Sus scrofa PRRC2C (Proline rich coiled-coil 2C)

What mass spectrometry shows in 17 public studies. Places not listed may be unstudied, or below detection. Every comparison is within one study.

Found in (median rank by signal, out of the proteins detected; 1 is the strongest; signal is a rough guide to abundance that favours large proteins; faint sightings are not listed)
  anterior pituitary cells  no. 840 of 6400 (1 study)
  granulosa cells  no. 850 of 4300 (1 study)
  IPEC-J2 cells  no. 650 of 2000 (1 study)
  skeletal muscle  no. 500 of 780 (1 study)
  left ventricle  no. 1400 of 5000 (1 study)
  right ventricle  no. 1500 of 5000 (1 study)
  left atrium  no. 1500 of 5200 (1 study)
  right atrium  no. 1500 of 5200 (1 study)
  pancreatic ductal organoids  no. 1900 of 8300 (1 study)
  IPEC-J2 cells (Sus scrofa with Salmonella enterica)  no. 1000 of 2100 (1 study)
  endometrium  no. 1600 of 5100 (1 study)
  pituitary gland  no. 1800 of 6400 (1 study)
  heart left ventricle  no. 1500 of 3500 (1 study)
  pancreas  no. 2100 of 6500 (2 studies, 2000 to 2300)
  longissimus dorsi muscle  no. 2500 of 5100 (1 study)
  lung  no. 2600 of 4600 (1 study)
  liver  no. 2900 of 5600 (1 study)
  cerebral cortex  no. 2600 of 4600 (1 study)
  lung  no. 3400 of 6100 (1 study)
  caudate nucleus  no. 3400 of 5100 (1 study)

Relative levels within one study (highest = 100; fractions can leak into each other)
  jejunum 100, proximal colon 82, distal colon 49